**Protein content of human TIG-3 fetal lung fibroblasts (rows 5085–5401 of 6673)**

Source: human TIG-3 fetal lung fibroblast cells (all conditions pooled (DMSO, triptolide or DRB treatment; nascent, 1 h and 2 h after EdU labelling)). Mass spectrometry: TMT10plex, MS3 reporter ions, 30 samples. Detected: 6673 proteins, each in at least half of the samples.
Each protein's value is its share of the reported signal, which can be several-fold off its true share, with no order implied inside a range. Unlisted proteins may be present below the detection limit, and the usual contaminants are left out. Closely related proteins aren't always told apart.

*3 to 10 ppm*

| gene | protein name |
| --- | --- |
| A8K719 | Core-binding factor subunit beta |
| AAMDC | Mth938 domain-containing protein |
| ADCY6 | Adenylate cyclase type 6 |
| ADCY9 | Adenylate cyclase type 9 |
| ADGRA2 | Adhesion G protein-coupled receptor A2 |
| ADPRS | ADP-ribosylhydrolase ARH3 |
| AEN | Apoptosis-enhancing nuclease |
| AFTPH | Aftiphilin |
| AGPAT1 | 1-acyl-sn-glycerol-3-phosphate acyltransferase alpha |
| AHR | Aryl hydrocarbon receptor |
| AJUBA | LIM domain-containing protein ajuba |
| AKT3 | RAC-gamma serine/threonine-protein kinase |
| ALG2 | Alpha-1,3/1,6-mannosyltransferase ALG2 |
| ALG9 | Alpha-1,2-mannosyltransferase ALG9 |
| ALPL | Alkaline phosphatase, tissue-nonspecific isozyme |
| AMFR | E3 ubiquitin-protein ligase AMFR |
| AMZ2 | Archaemetzincin-2 |
| ANKRD27 | Ankyrin repeat domain-containing protein 27 |
| ANO1 | Anoctamin-1 |
| AP1S1 | AP-1 complex subunit sigma-1A |
| AP4B1 | AP-4 complex subunit beta-1 |
| AP4S1 | AP-4 complex subunit sigma-1 |
| APOBEC3F | DNA dC->dU-editing enzyme APOBEC-3F |
| ARMC10 | Armadillo repeat-containing protein 10 |
| ASF1B | Histone chaperone ASF1B |
| ASXL1 | Polycomb group protein ASXL1 |
| ATL2 | Atlastin-2 |
| ATP5MK | ATP synthase F(0) complex subunit k, mitochondrial |
| ATP6V0D2 | V-type proton ATPase subunit d 2 |
| ATP6V1G1 | V-type proton ATPase subunit G 1 |
| ATXN1L | Ataxin-1-like |
| B3GLCT | Beta-1,3-glucosyltransferase |
| B4DN54 | cDNA FLJ55111, highly similar to Sorting and assembly machinery component 50 homolog |
| B7Z4Q0 | ADP-ribosylation factor GTPase-activating protein 3 |
| BANF1 | Barrier-to-autointegration factor |
| BBS7 | BBSome complex member BBS7 |
| BCAM | Basal cell adhesion molecule |
| BCL7B | B-cell CLL/lymphoma 7 protein family member B |
| BIN3 | Bridging integrator 3 |
| BLVRB | Flavin reductase (NADPH) |
| BMPR2 | Bone morphogenetic protein receptor type-2 |
| BTBD10 | BTB/POZ domain-containing protein 10 |
| C7orf25 | UPF0415 protein C7orf25 |
| CARNMT1 | Carnosine N-methyltransferase |
| CBR3 | Carbonyl reductase [NADPH] 3 |
| CCDC43 | Coiled-coil domain-containing protein 43 |
| CCDC51 | Mitochondrial potassium channel |
| CCDC61 | Centrosomal protein CCDC61 |
| CCDC82 | Coiled-coil domain-containing protein 82 |
| CDCA7L | Cell division cycle-associated 7-like protein |
| CDH4 | Cadherin-4 |
| CDK11A | Cyclin-dependent kinase 11A |
| CDK19 | Cyclin-dependent kinase 19 |
| CDK2AP1 | Cyclin-dependent kinase 2-associated protein 1 |
| CDKN1A | Cyclin-dependent kinase inhibitor 1 |
| CEBPB | CCAAT/enhancer-binding protein beta |
| CEP350 | Centrosome-associated protein 350 |
| CERCAM | Inactive glycosyltransferase 25 family member 3 |
| CFAP97 | Cilia- and flagella-associated protein 97 |
| CHRM2 | Muscarinic acetylcholine receptor M2 |
| CIAO3 | Cytosolic iron-sulfur assembly component 3 |
| CNNM4 | Metal transporter CNNM4 |
| CNPY4 | Protein canopy homolog 4 |
| CNTLN | Centlein |
| COASY | Bifunctional coenzyme A synthase |
| CRELD1 | Protein disulfide isomerase CRELD1 |
| CSTB | Cystatin-B |
| DCAF6 | DDB1- and CUL4-associated factor 6 |
| DCTD | Deoxycytidylate deaminase |
| DDA1 | DET1- and DDB1-associated protein 1 |
| DDX28 | Probable ATP-dependent RNA helicase DDX28 |
| DHRS1 | Dehydrogenase/reductase SDR family member 1 |
| DMXL2 | DmX-like protein 2 |
| DNAJB5 | DnaJ homolog subfamily B member 5 |
| DNMT3A | DNA (cytosine-5)-methyltransferase 3A |
| DOCK4 | Dedicator of cytokinesis protein 4 |
| DPAGT1 | UDP-N-acetylglucosamine--dolichyl-phosphate N-acetylglucosaminephosphotransferase |
| DPH2 | 2-(3-amino-3-carboxypropyl)histidine synthase subunit 2 |
| DPY30 | Protein dpy-30 homolog |
| DVL3 | Segment polarity protein dishevelled homolog DVL-3 |
| E2F3 | Transcription factor E2F3 |
| E2F6 | Transcription factor E2F6 |
| EDIL3 | EGF-like repeat and discoidin I-like domain-containing protein 3 |
| ELP6 | Elongator complex protein 6 |
| EME1 | Structure-specific endonuclease subunit EME1 |
| ERI1 | 3'-5' exoribonuclease 1 |
| ETHE1 | Persulfide dioxygenase ETHE1, mitochondrial |
| ETV6 | Transcription factor ETV6 |
| FAH | Fumarylacetoacetase |
| FAHD2A | Oxaloacetate tautomerase FAHD2A, mitochondrial |
| FAIM | Fas apoptotic inhibitory molecule 1 |
| FAM162A | Protein FAM162A |
| FAM171A1 | Protein FAM171A1 |
| FAM193A | Protein FAM193A |
| FAM20B | Glycosaminoglycan xylosylkinase |
| FANCA | Fanconi anemia group A protein |
| FANCG | Fanconi anemia group G protein |
| FAS | Tumor necrosis factor receptor superfamily member 6 |
| FBH1 | F-box DNA helicase 1 |
| FBXO38 | F-box only protein 38 |
| FHIP2B | FHF complex subunit HOOK-interacting protein 2B |
| FKBP1A | Peptidyl-prolyl cis-trans isomerase FKBP1A |
| FLI1 | Friend leukemia integration 1 transcription factor |
| FUNDC2 | FUN14 domain-containing protein 2 |
| GEM | GTP-binding protein GEM |
| GGNBP2 | Gametogenetin-binding protein 2 |
| GINS2 | DNA replication complex GINS protein PSF2 |
| GLRX | Glutaredoxin-1 |
| GLRX5 | Glutaredoxin-related protein 5, mitochondrial |
| GNB1 | Guanine nucleotide-binding protein G(I)/G(S)/G(T) subunit beta-1 |
| GON4L | GON-4-like protein |
| GPC6 | Glypican-6 |
| GREM1 | Gremlin-1 |
| HACL1 | 2-hydroxyacyl-CoA lyase 1 |
| HAUS5 | HAUS augmin-like complex subunit 5 |
| HECTD4 | Probable E3 ubiquitin-protein ligase HECTD4 |
| HPS6 | BLOC-2 complex member HPS6 |
| HSDL1 | Inactive hydroxysteroid dehydrogenase-like protein 1 |
| HTRA3 | Serine protease HTRA3 |
| IDH3G | Isocitrate dehydrogenase [NAD] subunit gamma, mitochondrial |
| IFT57 | Intraflagellar transport protein 57 homolog |
| INHBA | Inhibin beta A chain |
| INPP5B | Type II inositol 1,4,5-trisphosphate 5-phosphatase |
| INPP5K | Inositol polyphosphate 5-phosphatase K |
| ISCU | Iron-sulfur cluster assembly enzyme ISCU |
| ITFG1 | T-cell immunomodulatory protein |
| KATNA1 | Katanin p60 ATPase-containing subunit A1 |
| KBTBD6/KBTBD7 | Kelch repeat and BTB domain-containing protein 6 |
| KDELR2 | ER lumen protein-retaining receptor 2 |
| KDM6A | Lysine-specific demethylase 6A |
| KIFC3 | Kinesin-like protein KIFC3 |
| KLHL42 | Kelch-like protein 42 |
| KMT2C | Histone-lysine N-methyltransferase 2C |
| KNSTRN | Small kinetochore-associated protein |
| L3MBTL2 | Lethal(3)malignant brain tumor-like protein 2 |
| LAMTOR5 | Ragulator complex protein LAMTOR5 |
| LDLRAP1 | Low density lipoprotein receptor adapter protein 1 |
| LIX1L | LIX1-like protein |
| LMAN2L | VIP36-like protein |
| LRIF1 | Ligand-dependent nuclear receptor-interacting factor 1 |
| LRP10 | Low-density lipoprotein receptor-related protein 10 |
| LRRC8E | Volume-regulated anion channel subunit LRRC8E |
| LSM3 | U6 snRNA-associated Sm-like protein LSm3 |
| LSM7 | U6 snRNA-associated Sm-like protein LSm7 |
| M6PR | Cation-dependent mannose-6-phosphate receptor |
| MAGED4 | Melanoma-associated antigen D4 |
| MAN2A2 | Alpha-mannosidase 2x |
| MAP2K7 | Dual specificity mitogen-activated protein kinase kinase 7 |
| MBD4 | Methyl-CpG-binding domain protein 4 |
| MCM10 | Protein MCM10 homolog |
| MDFIC | MyoD family inhibitor domain-containing protein |
| MET | Hepatocyte growth factor receptor |
| MIB2 | E3 ubiquitin-protein ligase MIB2 |
| MKNK1 | MAP kinase-interacting serine/threonine-protein kinase 1 |
| MLF2 | Myeloid leukemia factor 2 |
| MLX | Max-like protein X |
| MRGBP | MRG/MORF4L-binding protein |
| MRM3 | rRNA methyltransferase 3, mitochondrial |
| MRPL41 | Large ribosomal subunit protein mL41 |
| MRTFA | Myocardin-related transcription factor A |
| MTIF3 | Translation initiation factor IF-3, mitochondrial |
| MVD | Diphosphomevalonate decarboxylase |
| N4BP1 | NEDD4-binding protein 1 |
| NAB1 | NGFI-A-binding protein 1 |
| NAF1 | H/ACA ribonucleoprotein complex non-core subunit NAF1 |
| NAT1 | Arylamine N-acetyltransferase 1 |
| NAT14 | Probable N-acetyltransferase 14 |
| NBR1 | Next to BRCA1 gene 1 protein |
| NCOA2 | Nuclear receptor coactivator 2 |
| NDRG1 | Protein NDRG1 |
| NDUFA7 | NADH dehydrogenase [ubiquinone] 1 alpha subcomplex subunit 7 |
| NDUFAF3 | NADH dehydrogenase [ubiquinone] 1 alpha subcomplex assembly factor 3 |
| NEDD4 | E3 ubiquitin-protein ligase NEDD4 |
| NEK3 | Serine/threonine-protein kinase Nek3 |
| NEMP1 | Nuclear envelope integral membrane protein 1 |
| NGLY1 | Peptide-N(4)-(N-acetyl-beta-glucosaminyl)asparagine amidase |
| NHSL1 | NHS-like protein 1 |
| NID1 | Nidogen-1 |
| NKIRAS1 | NF-kappa-B inhibitor-interacting Ras-like protein 1 |
| NKIRAS2 | NF-kappa-B inhibitor-interacting Ras-like protein 2 |
| NOPCHAP1 | NOP protein chaperone 1 |
| NR1H2 | Oxysterols receptor LXR-beta |
| NT5DC3 | 5'-nucleotidase domain-containing protein 3 |
| NUDT11/NUDT10 | Diphosphoinositol polyphosphate phosphohydrolase 3-beta |
| NUDT12 | NAD-capped RNA hydrolase NUDT12 |
| OXR1 | Oxidation resistance protein 1 |
| PAIP2 | Polyadenylate-binding protein-interacting protein 2 |
| PBX2 | Pre-B-cell leukemia transcription factor 2 |
| PDCD4 | Programmed cell death protein 4 |
| PDZD11 | PDZ domain-containing protein 11 |
| PECR | Peroxisomal trans-2-enoyl-CoA reductase |
| PEPD | Xaa-Pro dipeptidase |
| PEX13 | Peroxisomal membrane protein PEX13 |
| PEX19/DCAF8 | Peroxisomal biogenesis factor 19 |
| PFAS | Phosphoribosylformylglycinamidine synthase |
| PFDN6 | Prefoldin subunit 6 |
| PHKA2 | Phosphorylase b kinase regulatory subunit alpha, liver isoform |
| PJA1 | E3 ubiquitin-protein ligase Praja-1 |
| PLCD1 | 1-phosphatidylinositol 4,5-bisphosphate phosphodiesterase delta-1 |
| PLPP3 | Phospholipid phosphatase 3 |
| POC1A | POC1 centriolar protein homolog A |
| PODXL | Podocalyxin |
| POMGNT1 | Protein O-linked-mannose beta-1,2-N-acetylglucosaminyltransferase 1 |
| PPP1R37 | Protein phosphatase 1 regulatory subunit 37 |
| PPP2R5A | Serine/threonine-protein phosphatase 2A 56 kDa regulatory subunit alpha isoform |
| PPP3CC | Serine/threonine-protein phosphatase 2B catalytic subunit gamma isoform |
| PPP6R1 | Serine/threonine-protein phosphatase 6 regulatory subunit 1 |
| PRICKLE1 | Prickle-like protein 1 |
| PRPF18 | Pre-mRNA-splicing factor 18 |
| PSMB10 | Proteasome subunit beta type-10 |
| PSMG3 | Proteasome assembly chaperone 3 |
| PSPH | Phosphoserine phosphatase |
| PTEN | Phosphatidylinositol 3,4,5-trisphosphate 3-phosphatase and dual-specificity protein phosphatase PTEN |
| PVR | Poliovirus receptor |
| PWWP2A | PWWP domain-containing protein 2A |
| RAB11FIP1 | Rab11 family-interacting protein 1 |
| RAB2B | Ras-related protein Rab-2B |
| RAB31 | Ras-related protein Rab-31 |
| RAD1 | Cell cycle checkpoint protein RAD1 |
| RAD51C | DNA repair protein RAD51 homolog 3 |
| RALBP1 | RalA-binding protein 1 |
| RAP2C | Ras-related protein Rap-2c |
| RBM38/RBM24 | RNA-binding protein 38 |
| RC3H2 | Roquin-2 |
| RELL1 | RELT-like protein 1 |
| RGP1 | RAB6A-GEF complex partner protein 2 |
| RGS19 | Regulator of G-protein signaling 19 |
| RHOBTB3 | Rho-related BTB domain-containing protein 3 |
| RNF113A | E3 ubiquitin-protein ligase RNF113A |
| RPAP2 | Putative RNA polymerase II subunit B1 CTD phosphatase RPAP2 |
| RPGRIP1L | Protein fantom |
| RPP25L | Ribonuclease P protein subunit p25-like protein |
| RPS6KA1 | Ribosomal protein S6 kinase alpha-1 |
| RPS6KB1 | Ribosomal protein S6 kinase beta-1 |
| RREB1 | Ras-responsive element-binding protein 1 |
| RSL24D1 | Probable ribosome biogenesis protein RLP24 |
| RSRC2 | Arginine/serine-rich coiled-coil protein 2 |
| SCAMP3 | Secretory carrier-associated membrane protein 3 |
| SCARF2 | Scavenger receptor class F member 2 |
| SCD | Stearoyl-CoA desaturase |
| SCML2 | Sex comb on midleg-like protein 2 |
| SECISBP2L | Selenocysteine insertion sequence-binding protein 2-like |
| SESN2 | Sestrin-2 |
| SESTD1 | SEC14 domain and spectrin repeat-containing protein 1 |
| SETD7 | Histone-lysine N-methyltransferase SETD7 |
| SGSM3 | Small G protein signaling modulator 3 |
| SH3BP2 | SH3 domain-binding protein 2 |
| SH3BP5L | SH3 domain-binding protein 5-like |
| SHKBP1 | SH3KBP1-binding protein 1 |
| SHROOM2 | Protein Shroom2 |
| SKP2 | S-phase kinase-associated protein 2 |
| SLC25A20 | Mitochondrial carnitine/acylcarnitine carrier protein |
| SLC30A7 | Zinc transporter 7 |
| SLC38A10 | Solute carrier family 38 member 10 |
| SLC7A11 | Cystine/glutamate transporter |
| SMYD2 | N-lysine methyltransferase SMYD2 |
| SNF8 | Vacuolar-sorting protein SNF8 |
| SNRPC | U1 small nuclear ribonucleoprotein C |
| SNX29 | Sorting nexin-29 |
| SOWAHC | Ankyrin repeat domain-containing protein SOWAHC |
| SQLE | Squalene monooxygenase |
| SQOR | Sulfide:quinone oxidoreductase, mitochondrial |
| STAMBP | STAM-binding protein |
| STX6 | Syntaxin-6 |
| SUCO | SUN domain-containing ossification factor |
| SUV39H2 | Histone-lysine N-methyltransferase SUV39H2 |
| SYT11 | Synaptotagmin-11 |
| TADA1 | Transcriptional adapter 1 |
| TFB1M | Dimethyladenosine transferase 1, mitochondrial |
| TFCP2 | Alpha-globin transcription factor CP2 |
| TGFBR2 | TGF-beta receptor type-2 |
| THSD4 | Thrombospondin type-1 domain-containing protein 4 |
| TMED5 | Transmembrane emp24 domain-containing protein 5 |
| TMEM33 | Transmembrane protein 33 |
| TMOD2 | Tropomodulin-2 |
| TMTC1 | Protein O-mannosyl-transferase TMTC1 |
| TNFSF4 | Tumor necrosis factor ligand superfamily member 4 |
| TOX2 | TOX high mobility group box family member 2 |
| TP53RK | EKC/KEOPS complex subunit TP53RK |
| TPRN | Taperin |
| TRAF3 | TNF receptor-associated factor 3 |
| TRAF7 | E3 ubiquitin-protein ligase TRAF7 |
| TRAPPC1 | Trafficking protein particle complex subunit 1 |
| TRIM44 | Tripartite motif-containing protein 44 |
| TRMT10A | tRNA methyltransferase 10 homolog A |
| TRMT5 | tRNA (guanine(37)-N(1))-methyltransferase |
| TTC21B | Tetratricopeptide repeat protein 21B |
| TTL | Tubulin--tyrosine ligase |
| TUBGCP6 | Gamma-tubulin complex component 6 |
| TYK2 | Non-receptor tyrosine-protein kinase TYK2 |
| UBA7 | Ubiquitin-like modifier-activating enzyme 7 |
| UBAC1 | Ubiquitin-associated domain-containing protein 1 |
| UBE2T | Ubiquitin-conjugating enzyme E2 T |
| UCKL1 | Uridine-cytidine kinase-like 1 |
| UPF3A | Regulator of nonsense transcripts 3A |
| USP6NL | USP6 N-terminal-like protein |
| WASF1 | Actin-binding protein WASF1 |
| WBP2 | WW domain-binding protein 2 |
| WDFY2 | WD repeat and FYVE domain-containing protein 2 |
| WDR19 | WD repeat-containing protein 19 |
| WDR24 | GATOR2 complex protein WDR24 |
| WDR25 | WD repeat-containing protein 25 |
| WDR45 | WD repeat domain phosphoinositide-interacting protein 4 |
| WDR59 | GATOR2 complex protein WDR59 |
| WIPF2 | WAS/WASL-interacting protein family member 2 |
| WIPI2 | WD repeat domain phosphoinositide-interacting protein 2 |
| ZBED1 | E3 SUMO-protein ligase ZBED1 |
| ZBTB33 | Transcriptional regulator Kaiso |
| ZBTB4 | Zinc finger and BTB domain-containing protein 4 |
| ZCCHC7 | Zinc finger CCHC domain-containing protein 7 |
| ZFYVE9 | Zinc finger FYVE domain-containing protein 9 |
| ZHX2 | Zinc fingers and homeoboxes protein 2 |
| ZMIZ1 | Zinc finger MIZ domain-containing protein 1 |
| ZNF121 | Zinc finger protein 121 |
| ZNF593 | Zinc finger protein 593 |
| ZNF724 | Zinc finger protein 724 |
| ZWINT | Outer kinetochore KNL1 complex subunit ZWINT |